Proteins of Bacillus subtilis 168 cells in early stationary phase in LB medium [1-111 of 893]

Bacillus subtilis strain 168 was grown in lysogeny broth at 37 °C to early stationary phase. The cells were broken by ultrasonication and the whole protein extract was digested with Lys-C, a protease that cuts after lysine, instead of the usual trypsin. The study set out to test digestion and enrichment methods for detecting small proteins, which standard workflows tend to miss.

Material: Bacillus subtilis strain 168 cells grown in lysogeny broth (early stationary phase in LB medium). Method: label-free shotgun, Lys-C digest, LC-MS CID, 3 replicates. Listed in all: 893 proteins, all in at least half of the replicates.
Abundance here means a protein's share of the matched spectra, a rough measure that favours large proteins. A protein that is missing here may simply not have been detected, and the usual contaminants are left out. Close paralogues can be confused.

{"rank": 1, "symbol": "tuf", "accession": "A0A0D1JD02", "description": "Elongation factor Tu", "abundance (%)": 1.2}
{"rank": 2, "symbol": "tig", "accession": "A0A0K6K1Z3", "description": "Trigger factor", "abundance (%)": 0.84}
{"rank": 3, "symbol": "pgk", "accession": "A0AC61YYV6", "description": "Phosphoglycerate kinase", "abundance (%)": 0.84}
{"rank": 4, "symbol": "dnaK", "accession": "A0A085C7S2", "description": "Chaperone protein DnaK", "abundance (%)": 0.76}
{"rank": 5, "symbol": "groL", "accession": "A0AAP2LXT5", "description": "Chaperonin GroEL", "abundance (%)": 0.72}
{"rank": 6, "symbol": "tsf", "accession": "A0AAP2LYQ7", "description": "Elongation factor Ts", "abundance (%)": 0.72}
{"rank": 7, "symbol": "acnA", "accession": "A0AAP2M4P2", "description": "Aconitate hydratase", "abundance (%)": 0.71}
{"rank": 8, "symbol": "fusA", "accession": "A0A8I1WG06", "description": "Elongation factor G", "abundance (%)": 0.69}
{"rank": 9, "symbol": "gap", "accession": "A0A063XHM9", "description": "Glyceraldehyde-3-phosphate dehydrogenase", "abundance (%)": 0.68}
{"rank": 10, "symbol": "mdh", "accession": "A0A0C3G7K1", "description": "Malate dehydrogenase", "abundance (%)": 0.63}
{"rank": 11, "symbol": "cspB", "accession": "D5LGI7", "description": "Cold shock protein", "abundance (%)": 0.63}
{"rank": 12, "symbol": "pckA", "accession": "A0AAP2M5N7", "description": "Phosphoenolpyruvate carboxykinase (ATP)", "abundance (%)": 0.63}
{"rank": 13, "symbol": "fbaA", "accession": "A0AC62A0S4", "description": "Class II fructose-bisphosphate aldolase", "abundance (%)": 0.63}
{"rank": 14, "symbol": "eno", "accession": "A0A165AMY4", "description": "Enolase", "abundance (%)": 0.59}
{"rank": 15, "symbol": "sucC", "accession": "A0A063XHU8", "description": "Succinate--CoA ligase", "abundance (%)": 0.57}
{"rank": 16, "symbol": "rpsA", "accession": "A0A0C3K6E2", "description": "Small ribosomal subunit protein bS1 homolog", "abundance (%)": 0.56}
{"rank": 17, "symbol": "pdhC", "accession": "A0AC62A228", "description": "Pyruvate dehydrogenase complex dihydrolipoyllysine-residue acetyltransferase", "abundance (%)": 0.56}
{"rank": 18, "symbol": "tpiA", "accession": "A0AC61YYX9", "description": "Triose-phosphate isomerase", "abundance (%)": 0.52}
{"rank": 19, "symbol": "guaB", "accession": "A0A063X7A2", "description": "Inosine-5'-monophosphate dehydrogenase", "abundance (%)": 0.51}
{"rank": 20, "symbol": "odhB", "accession": "A0A0C3K1I7", "description": "Dihydrolipoyllysine-residue succinyltransferase component of 2-oxoglutarate dehydrogenase complex", "abundance (%)": 0.51}
{"rank": 21, "symbol": "tkt", "accession": "A0AAQ3EQ52", "description": "Transketolase", "abundance (%)": 0.5}
{"rank": 22, "symbol": "rplL", "accession": "A0A063X650", "description": "Large ribosomal subunit protein bL12", "abundance (%)": 0.48}
{"rank": 23, "symbol": "srfAA", "accession": "A0AAX3RRH8", "description": "Surfactin non-ribosomal peptide synthetase SrfAA", "abundance (%)": 0.48}
{"rank": 24, "symbol": "rpoC", "accession": "A0AC62A452", "description": "DNA-directed RNA polymerase subunit beta", "abundance (%)": 0.47}
{"rank": 25, "symbol": "rplA", "accession": "A0A063XA27", "description": "Large ribosomal subunit protein uL1", "abundance (%)": 0.46}
{"rank": 26, "symbol": "gndA", "accession": "A0A085C7B2", "description": "6-phosphogluconate dehydrogenase, decarboxylating", "abundance (%)": 0.45}
{"rank": 27, "symbol": "gapB", "accession": "A0A063XFD1", "description": "Glyceraldehyde-3-phosphate dehydrogenase", "abundance (%)": 0.45}
{"rank": 28, "symbol": "icd", "accession": "A0AAP2M0D4", "description": "Isocitrate dehydrogenase", "abundance (%)": 0.45}
{"rank": 29, "symbol": "licH", "accession": "A0AAX3RQ37", "description": "6-phospho-beta-glucosidase", "abundance (%)": 0.43}
{"rank": 30, "symbol": "ptsH", "accession": "A0A063XDH2", "description": "Phosphocarrier protein HPr", "abundance (%)": 0.42}
{"rank": 31, "symbol": "carB", "accession": "A0AAQ3IHM9", "description": "Carbamoyl phosphate synthase large chain", "abundance (%)": 0.42}
{"rank": 32, "symbol": "sucA", "accession": "A0AAQ3END8", "description": "2-oxoglutarate dehydrogenase E1 component", "abundance (%)": 0.4}
{"rank": 33, "symbol": "cspD", "accession": "A0A0M0L484", "description": "Cold-shock protein CspD", "abundance (%)": 0.4}
{"rank": 34, "symbol": "ppaC", "accession": "A0AAX3RN21", "description": "Probable manganese-dependent inorganic pyrophosphatase", "abundance (%)": 0.4}
{"rank": 35, "symbol": "pyc", "accession": "A0AAP2PYJ2", "description": "Pyruvate carboxylase", "abundance (%)": 0.39}
{"rank": 36, "symbol": "B4122_0691", "accession": "A0A085CAA5", "description": "Oligopeptidase F", "abundance (%)": 0.39}
{"rank": 37, "symbol": "htpG", "accession": "A0A164Z4F6", "description": "Chaperone protein HtpG", "abundance (%)": 0.39}
{"rank": 38, "symbol": "rpoB", "accession": "A0A2J0WBQ0", "description": "DNA-directed RNA polymerase subunit beta", "abundance (%)": 0.37}
{"rank": 39, "symbol": "sucD", "accession": "A0A063XI64", "description": "Succinate--CoA ligase", "abundance (%)": 0.37}
{"rank": 40, "symbol": "acoA", "accession": "A0AAP2PVM8", "description": "Acetoin:2,6-dichlorophenolindophenol oxidoreductase subunit alpha", "abundance (%)": 0.37}
{"rank": 41, "symbol": "B4122_3190", "accession": "A0AAP1E2S4", "description": "Iron-sulfur cluster assembly protein SufD", "abundance (%)": 0.36}
{"rank": 42, "symbol": "B4122_2932", "accession": "A0AAP1E0I9", "description": "Aldehyde dehydrogenase", "abundance (%)": 0.36}
{"rank": 43, "symbol": "SC09_Contig19orf00130", "accession": "A0A0D1KSI4", "description": "Phosphoglucomutase", "abundance (%)": 0.36}
{"rank": 44, "symbol": "hbs", "accession": "A0A063X9W4", "description": "DNA-binding protein HBsu", "abundance (%)": 0.36}
{"rank": 45, "symbol": "ackA", "accession": "A0A0D1JLF5", "description": "Acetate kinase", "abundance (%)": 0.35}
{"rank": 46, "symbol": "SC09_contig4orf01143", "accession": "A0A0D1KJ45", "description": "L-glutamate gamma-semialdehyde dehydrogenase", "abundance (%)": 0.35}
{"rank": 47, "symbol": "wapA", "accession": "A0AAQ3EVI9", "description": "RNase WapA", "abundance (%)": 0.35}
{"rank": 48, "symbol": "ptsP", "accession": "A0A063XEN4", "description": "Phosphoenolpyruvate-protein phosphotransferase", "abundance (%)": 0.33}
{"rank": 49, "symbol": "glnA", "accession": "A0A085CCI2", "description": "Glutamine synthetase", "abundance (%)": 0.33}
{"rank": 50, "symbol": "SC09_contig4orf00744", "accession": "A0A0D1KBS4", "description": "Flagellin", "abundance (%)": 0.33}
{"rank": 51, "symbol": "pyrG", "accession": "A0A063XHM2", "description": "CTP synthase", "abundance (%)": 0.33}
{"rank": 52, "symbol": "dhaS", "accession": "A0A0G4C9G5", "description": "Aldehyde dehydrogenase", "abundance (%)": 0.32}
{"rank": 53, "symbol": "gltX", "accession": "A0AC62A117", "description": "Glutamate--tRNA ligase", "abundance (%)": 0.32}
{"rank": 54, "symbol": "sufC", "accession": "A0A097RAV3", "description": "Fe-S cluster assembly ATPase SufC", "abundance (%)": 0.32}
{"rank": 55, "symbol": "pruA", "accession": "A0AAX3RNR2", "description": "1-pyrroline-5-carboxylate dehydrogenase", "abundance (%)": 0.32}
{"rank": 56, "symbol": "rpsB", "accession": "A0A063XFB4", "description": "Small ribosomal subunit protein uS2", "abundance (%)": 0.32}
{"rank": 57, "symbol": "B4122_1288", "accession": "A0AAP1E4H9", "description": "NADH dehydrogenase", "abundance (%)": 0.32}
{"rank": 58, "symbol": "rocD", "accession": "A0AAP1HA74", "description": "Ornithine aminotransferase", "abundance (%)": 0.31}
{"rank": 59, "symbol": "yumC", "accession": "A0A0D1I8W1", "description": "Ferredoxin--NADP reductase", "abundance (%)": 0.31}
{"rank": 60, "symbol": "B4122_0588", "accession": "A0AAP1E8V8", "description": "Cell wall-associated protease WprA", "abundance (%)": 0.31}
{"rank": 61, "symbol": "pdhA", "accession": "A0A0D1KUH8", "description": "Pyruvate dehydrogenase E1 component subunit alpha", "abundance (%)": 0.31}
{"rank": 62, "symbol": "B4122_2814", "accession": "A0AAP1E1X3", "description": "23-butanediol dehydrogenase R-alcohol forming (R)-and (S)-acetoin-specific", "abundance (%)": 0.31}
{"rank": 63, "symbol": "pgoN", "accession": "A0AAQ3IGB8", "description": "Glyoxal/methylglyoxal reductase", "abundance (%)": 0.3}
{"rank": 64, "symbol": "yugI", "accession": "A0A162QK59", "description": "General stress protein 13", "abundance (%)": 0.29}
{"rank": 65, "symbol": "SC09_Contig25orf00114", "accession": "A0A0D1JD94", "description": "Acetoin dehydrogenase E1 component TPP-dependent beta subunit", "abundance (%)": 0.29}
{"rank": 66, "symbol": "katA", "accession": "A0A8I1WBV6", "description": "Catalase", "abundance (%)": 0.29}
{"rank": 67, "symbol": "rpsF", "accession": "A0AC61Z4D4", "description": "30S ribosomal protein S6", "abundance (%)": 0.29}
{"rank": 68, "symbol": "ykpA", "accession": "A0A085CB55", "description": "ABC efflux transporter ATP-binding protein", "abundance (%)": 0.29}
{"rank": 69, "symbol": "B4122_3314", "accession": "A0AAP1H993", "description": "Alanine dehydrogenase", "abundance (%)": 0.29}
{"rank": 70, "symbol": "A0A345M3D2", "accession": "A0A345M3D2", "description": "Elongation factor Tu", "abundance (%)": 0.28}
{"rank": 71, "symbol": "sufB", "accession": "A0A063XAN2", "description": "Fe-S cluster assembly protein SufB", "abundance (%)": 0.28}
{"rank": 72, "symbol": "pgi", "accession": "A0AAX3RTH6", "description": "Glucose-6-phosphate isomerase", "abundance (%)": 0.28}
{"rank": 73, "symbol": "clpC", "accession": "A0A0G2YVK2", "description": "ATP-dependent Clp protease ATP-binding subunit ClpC / Negative regulator of tic competence clcC/mecB", "abundance (%)": 0.28}
{"rank": 74, "symbol": "iolS", "accession": "I1X3V2", "description": "Carbonyl reductase", "abundance (%)": 0.27}
{"rank": 75, "symbol": "atpA", "accession": "A0AAP1DWP9", "description": "ATP synthase subunit alpha", "abundance (%)": 0.27}
{"rank": 76, "symbol": "leuS", "accession": "A0A8I1WLL3", "description": "Leucine--tRNA ligase", "abundance (%)": 0.27}
{"rank": 77, "symbol": "trxA", "accession": "A0A063XEX1", "description": "Thioredoxin", "abundance (%)": 0.27}
{"rank": 78, "symbol": "pdhB", "accession": "A0AAX3RP22", "description": "Pyruvate dehydrogenase complex E1 component subunit beta", "abundance (%)": 0.27}
{"rank": 79, "symbol": "pnp", "accession": "A0A063XA94", "description": "Polyribonucleotide nucleotidyltransferase", "abundance (%)": 0.26}
{"rank": 80, "symbol": "SC09_Contig28orf00081", "accession": "A0A0D1KUK8", "description": "Pyrimidine-nucleoside phosphorylase", "abundance (%)": 0.26}
{"rank": 81, "symbol": "adkA", "accession": "A0AC62A186", "description": "Adenylate kinase", "abundance (%)": 0.26}
{"rank": 82, "symbol": "B4122_4802", "accession": "A0AAP1E5A7", "description": "Ribose ABC transport system periplasmic ribose-binding protein RbsB", "abundance (%)": 0.26}
{"rank": 83, "symbol": "frxB", "accession": "A0AAP2LWX1", "description": "Iron-hydroxamate ABC transporter substrate-binding protein", "abundance (%)": 0.26}
{"rank": 84, "symbol": "B4122_4876", "accession": "A0AAP1E224", "description": "Phosphate acetyltransferase", "abundance (%)": 0.26}
{"rank": 85, "symbol": "pyk", "accession": "A0A0C3KV62", "description": "Pyruvate kinase", "abundance (%)": 0.25}
{"rank": 86, "symbol": "infB", "accession": "A0A164SEP8", "description": "Translation initiation factor IF-2", "abundance (%)": 0.25}
{"rank": 87, "symbol": "rbsK", "accession": "A0AAQ3EYT1", "description": "Ribokinase", "abundance (%)": 0.25}
{"rank": 88, "symbol": "asd", "accession": "A0A0D1JJH4", "description": "Aspartate-semialdehyde dehydrogenase", "abundance (%)": 0.25}
{"rank": 89, "symbol": "glyA", "accession": "A0A0C3J9E2", "description": "Serine hydroxymethyltransferase", "abundance (%)": 0.25}
{"rank": 90, "symbol": "rplC", "accession": "A0A063X745", "description": "Large ribosomal subunit protein uL3", "abundance (%)": 0.24}
{"rank": 91, "symbol": "pyrF", "accession": "A0A085CBG5", "description": "Orotidine 5'-phosphate decarboxylase", "abundance (%)": 0.24}
{"rank": 92, "symbol": "greA", "accession": "A0A063XF76", "description": "Transcription elongation factor GreA", "abundance (%)": 0.24}
{"rank": 93, "symbol": "acpP", "accession": "A0A063XH29", "description": "Acyl carrier protein", "abundance (%)": 0.24}
{"rank": 94, "symbol": "rplJ", "accession": "A0AAQ3ESS6", "description": "Large ribosomal subunit protein uL10", "abundance (%)": 0.24}
{"rank": 95, "symbol": "ahpC", "accession": "A0A0C3JHM2", "description": "Alkyl hydroperoxide reductase C", "abundance (%)": 0.24}
{"rank": 96, "symbol": "gpmI", "accession": "A0A0D1KR80", "description": "2,3-bisphosphoglycerate-independent phosphoglycerate mutase", "abundance (%)": 0.23}
{"rank": 97, "symbol": "yqjE", "accession": "A0A063X9U2", "description": "M20/M25/M40 family metallo-hydrolase", "abundance (%)": 0.23}
{"rank": 98, "symbol": "B4122_4389", "accession": "A0AAP1H6A8", "description": "DUF4352 domain-containing protein", "abundance (%)": 0.23}
{"rank": 99, "symbol": "iolD", "accession": "A0A085C5W0", "description": "3D-(3,5/4)-trihydroxycyclohexane-1,2-dione hydrolase", "abundance (%)": 0.23}
{"rank": 100, "symbol": "SC09_Contig17orf00593", "accession": "A0A0D1IVH7", "description": "UPF0173 metal-dependent hydrolase SC09_Contig17orf00593", "abundance (%)": 0.23}
{"rank": 101, "symbol": "rpsC", "accession": "A0A0D1KVN7", "description": "Small ribosomal subunit protein uS3", "abundance (%)": 0.23}
{"rank": 102, "symbol": "acoC", "accession": "A0AC62A206", "description": "Acetoin dehydrogenase complex dihydrolipoyllysine-residue acetyltransferase", "abundance (%)": 0.23}
{"rank": 103, "symbol": "ileS", "accession": "A0AAX3RIR9", "description": "Isoleucine--tRNA ligase", "abundance (%)": 0.23}
{"rank": 104, "symbol": "clpX", "accession": "A0A063XI39", "description": "ATP-dependent Clp protease ATP-binding subunit ClpX", "abundance (%)": 0.23}
{"rank": 105, "symbol": "gatB", "accession": "A0A086DQ38", "description": "Aspartyl/glutamyl-tRNA(Asn/Gln) amidotransferase subunit B", "abundance (%)": 0.22}
{"rank": 106, "symbol": "iolG", "accession": "A0AAX3RPD9", "description": "Inositol 2-dehydrogenase/D-chiro-inositol 3-dehydrogenase", "abundance (%)": 0.22}
{"rank": 107, "symbol": "pheT", "accession": "A0AAX3RUI8", "description": "Phenylalanine--tRNA ligase beta subunit", "abundance (%)": 0.22}
{"rank": 108, "symbol": "ndh", "accession": "A0A085CAI5", "description": "NAD(P)/FAD-dependent oxidoreductase", "abundance (%)": 0.22}
{"rank": 109, "symbol": "B4122_1931", "accession": "A0AAP1HAF8", "description": "asparagine synthase (glutamine-hydrolyzing)", "abundance (%)": 0.22}
{"rank": 110, "symbol": "yceD", "accession": "A0A063XFY0", "description": "Stress adaptation protein", "abundance (%)": 0.22}
{"rank": 111, "symbol": "B4122_2618", "accession": "A0AAP1E7F6", "description": "8-amino-7-ketopelargonate synthase", "abundance (%)": 0.22}

Translation factors (EF-Tu, EF-Ts, EF-G), chaperones (trigger factor, DnaK, GroEL) and enzymes of glycolysis and the citric acid cycle lead the list. Stationary-phase features also show up: the gluconeogenic phosphoenolpyruvate carboxykinase ranks high, as expected when cells use amino acids from LB as their carbon source, and so does the surfactin synthetase subunit SrfAA. Values are each protein's share of all spectral counts, not absolute amounts. Spectral counts favour very large proteins such as surfactin synthetase, so its rank overstates how many molecules are present. The three replicates are repeat digests of one protein extract, not independent cultures.